Carbonic anhydrase 2 (CA2), Homo sapiens (entries 1 to 231 of 924)

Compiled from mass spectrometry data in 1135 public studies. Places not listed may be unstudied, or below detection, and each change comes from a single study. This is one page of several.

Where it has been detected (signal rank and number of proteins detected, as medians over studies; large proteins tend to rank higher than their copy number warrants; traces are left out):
• bone marrow reticulocytes  #7 of 1700 (1 study)
• reticulocytes  #8 of 1200 (1 study)
• neural retina  #7 of 810 (1 study)
• retina  #22 of 4100 (2 studies, 21 to 22)
• THP-1 cells (Homo sapiens with Semliki Forest virus)  #24 of 4900 (1 study)
• red blood cells  #8 of 480 (8 studies, middle half 7 to 10)
• mammary xenograft tumor (Homo sapiens with Mus musculus)  #38 of 8100 (1 study)
• NUGC cells  #21 of 2200 (1 study)
• blood  #16 of 950 (3 studies, 14 to 32)
• bile  #26 of 2000 (2 studies, 11 to 41)
• infected red blood cells (Plasmodium falciparum with Homo sapiens)  #26 of 1900 (1 study)
• NIH:OVCAR-3 cells  #43 of 4900 (1 study)
• colon goblet cells  #53 of 6800 (1 study)
• lymph node perfusate  #27 of 1500 (1 study)
• thrombus  #38 of 1800 (2 studies, 26 to 49)
• pelvis  #72 of 5400 (1 study)
• colon mucosa  #62 of 3700 (4 studies, 32 to 110)
• head and neck squamous cell carcinoma tumor  #100 of 9200 (1 study)
• THP-1 macrophages  #66 of 3200 (11 studies, middle half 28 to 80)
• jejunal enterocytes  #95 of 6200 (1 study)
• ascending colon  #60 of 2300 (1 study)
• glioblastoma tumor  #71 of 3100 (1 study)
• jejunal mucosa  #110 of 6400 (1 study)
• skull bone marrow  #88 of 4300 (1 study)
• brainstem  #86 of 4000 (1 study)
• THP-1 macrophages (Homo sapiens with Vaccinia virus)  #120 of 7200 (1 study)
• organotypic epidermis  #120 of 6700 (1 study)
• mural thrombus  #59 of 1700 (1 study)
• kidney tubules  #100 of 5000 (1 study)
• vertebra  #110 of 5700 (1 study)
• OCI-AML3 cells  #99 of 4300 (3 studies, 45 to 210)
• THP-1 cells  #98 of 4200 (18 studies, middle half 21 to 230)
• NUGC-4 cells  #73 of 2300 (1 study)
• primary hepatocytes  #110 of 4900 (3 studies, 82 to 120)
• THP-1 cells (Homo sapiens with Mycobacterium marinum)  #90 of 3100 (1 study)
• kidney cortex  #110 of 4600 (2 studies, 77 to 150)
• skin organoid epidermis  #140 of 7100 (1 study)
• epidermis of skin equivalent  #100 of 3700 (1 study)
• UMRC-2 cells  #85 of 2400 (1 study)
• cerebral arteries  #37 of 430 (1 study)
• kidney  #94 of 2700 (10 studies, middle half 60 to 180)
• anterior lens capsule  #140 of 5500 (1 study)
• soleus muscle  #130 of 4700 (2 studies, 85 to 180)
• subcutaneous adipose tissue  #120 of 3100 (4 studies, 78 to 190)
• pelvis bone marrow  #160 of 5500 (1 study)
• medulla oblongata  #110 of 2900 (1 study)
• lens  #64 of 880 (2 studies, 57 to 71)
• liver  #150 of 4700 (21 studies, middle half 120 to 180)
• skull  #150 of 4200 (2 studies, 58 to 240)
• platelets  #130 of 3100 (7 studies, 80 to 320)
• drain fluid  #89 of 1500 (1 study)
• sensorimotor cortex  #140 of 3200 (1 study)
• amygdala  #100 of 1700 (1 study)
• hematopoietic stem cells  #140 of 3500 (1 study)
• hippocampus  #160 of 4100 (4 studies, 150 to 1000)
• brainstem organoids  #140 of 3000 (1 study)
• 3D bone model  #140 of 3300 (1 study)
• retinal pigment epithelium  #210 of 7100 (1 study)
• metastatic pancreatic ductal adenocarcinoma tumor  #210 of 7000 (1 study)
• middle temporal gyrus  #140 of 3200 (1 study)
• epiretinal membrane  #87 of 1200 (1 study)
• sonicate fluid  #110 of 1900 (2 studies, 25 to 200)
• white matter  #120 of 2000 (6 studies, 74 to 620)
• kidney tubulointerstitium  #220 of 6800 (1 study)
• OCI-AML5 cells  #210 of 5900 (1 study)
• hepatocytes  #160 of 3500 (7 studies, 39 to 360)
• hepatocyte spheroids  #160 of 3200 (3 studies, 84 to 180)
• glioblastoma  #180 of 4300 (6 studies, 83 to 5100)
• meninges  #150 of 2800 (2 studies, 140 to 160)
• adrenal medulla  #140 of 2400 (1 study)
• surgical drain fluid  #120 of 1700 (1 study)
• OVCAR-3 cells  #250 of 7300 (3 studies, 91 to 630)
• proximal colon  #120 of 1600 (1 study)
• inner limiting membrane  #77 of 670 (1 study)
• OCI-AML2 cells  #220 of 5200 (2 studies, 180 to 250)
• dentate gyrus  #210 of 4900 (1 study)
• brain  #190 of 3800 (7 studies, 120 to 560)
• olfactory bulb  #170 of 3000 (2 studies, 150 to 190)
• premotor cortex  #190 of 3700 (1 study)
• pancreatic ductal adenocarcinoma xenograft (Homo sapiens with Mus musculus)  #160 of 2800 (1 study)
• colon  #190 of 3500 (8 studies, middle half 110 to 330)
• prostate tumor xenograft  #120 of 1500 (1 study)
• occipital cortex  #200 of 3800 (1 study)
• motor cortex  #180 of 3000 (1 study)
• dorsolateral prefrontal cortex  #180 of 2800 (1 study)
• skeletal muscle interstitial fluid  #65 of 380 (1 study)
• occipital artery  #220 of 4200 (1 study)
• vertebral bone marrow  #93 of 760 (1 study)
• temporal artery  #220 of 4200 (1 study)
• brain capillary  #68 of 390 (1 study)
• patient-derived tumoroids  #280 of 6600 (1 study)
• abdominal aorta  #85 of 600 (1 study)
• vertebra bone marrow  #260 of 5400 (1 study)
• MOLM-13 cells  #240 of 4800 (4 studies, 74 to 520)
• IGROV1 cells  #260 of 5200 (1 study)
• high-grade glioma  #210 of 3500 (2 studies, 210 to 220)
• brain organoids (Homo sapiens with Oropouche virus)  #270 of 5200 (1 study)
• parietal cortex  #230 of 3700 (1 study)
• jaw bone  #51 of 190 (1 study)
• tumor-associated macrophages  #260 of 4700 (2 studies, 230 to 280)
• HEL92.1.7 cells  #290 of 5800 (1 study)
• skeletal muscle  #180 of 2100 (17 studies, middle half 140 to 250)
• MDA-MB-415 cells  #250 of 4000 (1 study)
• skeletal muscle fibers  #190 of 2300 (6 studies, 58 to 310)
• substantia nigra  #220 of 3200 (4 studies, 100 to 290)
• tubulointerstitium  #140 of 1300 (1 study)
• frontal cortex  #240 of 3500 (6 studies, 80 to 340)
• peripheral blood leukemia cells  #310 of 5600 (3 studies, 190 to 600)
• temporal lobe  #250 of 3800 (1 study)
• medulloblastoma tumor  #370 of 8300 (1 study)
• monocyte-derived mature dendritic cells  #260 of 3900 (1 study)
• HEK293T cells  #300 of 5100 (48 studies, middle half 170 to 560)
• metastatic tumor  #190 of 2100 (1 study)
• wound fluid  #120 of 750 (1 study)
• cerebral cortex  #320 of 5500 (5 studies, 75 to 400)
• mature monocyte-derived dendritic cells  #270 of 3800 (1 study)
• LGG275 astrocytoma cells  #320 of 5300 (1 study)
• paraganglioma  #260 of 3500 (1 study)
• distal colon  #180 of 1600 (1 study)
• rectal cancer  #280 of 4000 (1 study)
• sural nerve  #140 of 920 (1 study)
• 3D intestinal model  #150 of 1100 (1 study)
• lymph  #72 of 250 (1 study)
• HaCaT cells  #220 of 2300 (10 studies, middle half 140 to 480)
• dermal interstitial fluid  #160 of 1300 (1 study)
• MEG-01 cells  #390 of 7300 (2 studies, 360 to 430)
• monocyte-derived macrophages  #290 of 3900 (10 studies, middle half 150 to 590)
• carotid artery  #220 of 2200 (1 study)
• lung  #250 of 2900 (10 studies, middle half 140 to 940)
• thyroid  #210 of 1900 (3 studies, 160 to 330)
• cerebellum  #290 of 3700 (5 studies, 160 to 380)
• Huh7 xenograft tumor (Homo sapiens with Mus musculus)  #320 of 4400 (1 study)
• hepatic progenitor cells  #280 of 3400 (1 study)
• luminal progenitor cells  #380 of 5800 (1 study)
• cerebellar cortex  #190 of 1500 (1 study)
• monocyte-derived mature dendritic cells (Homo sapiens with Human alphaherpesvirus 1)  #310 of 3900 (1 study)
• gingival crevicular fluid (Homo sapiens with microbial community)  #250 of 2500 (1 study)
• appendix  #230 of 2000 (1 study)
• alveoli  #190 of 1400 (1 study)
• monocyte-derived mature dendritic cells (Homo sapiens with Human alphaherpesvirus 2)  #320 of 3900 (1 study)
• mature monocyte-derived dendritic cells (Homo sapiens with human herpesvirus 1)  #320 of 3800 (1 study)
• urinary bladder  #290 of 3100 (2 studies, 65 to 520)
• peritoneum  #96 of 320 (1 study)
• olfactory mucosa  #310 of 3300 (1 study)
• cerebral thrombus  #120 of 530 (1 study)
• intervertebral disc (Homo sapiens with Mycobacterium tuberculosis)  #200 of 1400 (1 study)
• seminal vesicle  #230 of 1800 (1 study)
• small intestine epithelium  #160 of 890 (1 study)
• synovial membrane  #460 of 7000 (1 study)
• RMG-1 cells  #280 of 2500 (1 study)
• gingival crevicular fluid  #170 of 880 (1 study)
• esophagus  #380 of 4600 (4 studies, 130 to 1200)
• myocardium  #300 of 2800 (1 study)
• adrenal gland  #460 of 6300 (3 studies, 360 to 2600)
• skin  #310 of 2900 (13 studies, middle half 230 to 490)
• dental pulp  #170 of 870 (1 study)
• type 1 skeletal muscle fibers  #260 of 1900 (1 study)
• carotid atherosclerotic plaque  #330 of 3000 (2 studies, 230 to 420)
• glomerulus  #240 of 1600 (6 studies, 160 to 360)
• mature monocyte-derived dendritic cells (Homo sapiens with human herpesvirus 2)  #370 of 3800 (1 study)
• pancreas  #300 of 2600 (7 studies, 40 to 370)
• type 2 skeletal muscle fibers  #260 of 1900 (1 study)
• JSQ-3 cells  #350 of 3300 (1 study)
• stratum corneum  #360 of 3500 (1 study)
• muscle-tendon tissue  #330 of 3000 (1 study)
• blood platelets  #310 of 2600 (4 studies, 110 to 650)
• visceral adipose tissue  #300 of 2300 (3 studies, 71 to 640)
• glomeruli  #220 of 1200 (4 studies, 170 to 550)
• KYSE-270 cells  #570 of 8300 (1 study)
• microglia  #540 of 7200 (1 study)
• liver metastasis  #540 of 7000 (1 study)
• intervertebral disc  #240 of 1400 (1 study)
• peripheral blood AML blasts  #480 of 5500 (1 study)
• choroid plexus organoids  #510 of 6300 (1 study)
• left atrium  #470 of 5300 (1 study)
• KM12SM cells  #530 of 6700 (1 study)
• mitral valve  #360 of 3000 (1 study)
• jejunal enteroids  #540 of 6700 (1 study)
• spleen  #380 of 3200 (1 study)
• pancreatic tumor  #340 of 2600 (3 studies, 280 to 770)
• tumor interstitial fluid  #250 of 1400 (2 studies, 160 to 330)
• prefrontal cortex  #270 of 1600 (3 studies, 48 to 630)
• pancreatic tumor epithelium  #380 of 3200 (1 study)
• KM12C cells  #560 of 6800 (1 study)
• kidney stone  #140 of 400 (1 study)
• anus  #350 of 2600 (1 study)
• MCF7 and T47D cells  #600 of 7400 (1 study)
• synovial fluid  #110 of 250 (2 studies, 36 to 180)
• white blood cells  #320 of 2100 (2 studies, 120 to 520)
• low-grade serous ovarian cancer cells  #410 of 3400 (1 study)
• brain parenchyma  #170 of 570 (1 study)
• lung adenocarcinoma  #500 of 4800 (2 studies, 490 to 520)
• colorectal tumor  #460 of 4000 (5 studies, 330 to 1500)
• seminal plasma  #200 of 780 (1 study)
• ReN-derived astrocytes  #360 of 2300 (1 study)
• semen  #260 of 1300 (2 studies, 240 to 290)
• peripheral nerve  #160 of 450 (1 study)
• lung tumor  #520 of 4700 (5 studies, 240 to 2200)
• epithelium overlying fibroblastic foci  #380 of 2500 (1 study)
• AML blasts  #580 of 5800 (2 studies, 340 to 820)
• thyroid gland  #480 of 4000 (3 studies, 290 to 1100)
• coronary artery  #230 of 880 (1 study)
• imBMEP-A cells  #460 of 3500 (1 study)
• sweat  #240 of 920 (2 studies, 230 to 240)
• peripheral blood mononuclear cells  #600 of 5900 (5 studies, 180 to 3300)
• trigeminal ganglion  #380 of 2300 (1 study)
• A431/CCKBR cells  #470 of 3500 (1 study)
• leukemic stem/progenitor cells  #710 of 7800 (1 study)
• temporal cortex  #560 of 4800 (2 studies, 410 to 710)
• HEK293 cells  #600 of 5500 (50 studies, middle half 120 to 1200)
• meningioma  #330 of 1600 (2 studies, 320 to 330)
• aortic valve  #500 of 3800 (1 study)
• HEL cells  #600 of 5500 (1 study)
• exocrine pancreas  #630 of 5800 (2 studies, 590 to 680)
• HaCaT cells (Homo sapiens with Human alphaherpesvirus 1)  #630 of 5800 (1 study)
• decidua  #360 of 1900 (1 study)
• uterine fluid  #420 of 2400 (1 study)
• A431 cells  #670 of 6200 (4 studies, 110 to 2600)
• aqueous humor  #240 of 780 (5 studies, 180 to 440)
• breast  #410 of 2300 (6 studies, 140 to 1200)
• Kasumi-1 cells  #590 of 4500 (3 studies, 420 to 910)
• hepatocyte-like cells  #510 of 3300 (1 study)
• exocrine pancreas parenchyma  #440 of 2500 (1 study)
• hippocampal graft (Homo sapiens with Mus musculus)  #790 of 7600 (1 study)
• Caki-2 cells  #420 of 2100 (2 studies, 260 to 570)
• oral squamous cell carcinoma  #620 of 4600 (1 study)
• NCI-H2030 cells  #690 of 5600 (2 studies, 320 to 1100)
• intestinal epithelial cell monolayers  #690 of 5500 (1 study)
• telencephalic organoids  #720 of 5900 (1 study)
• pancreatic islets  #650 of 4700 (3 studies, 220 to 1700)
• vertebral bone  #180 of 360 (1 study)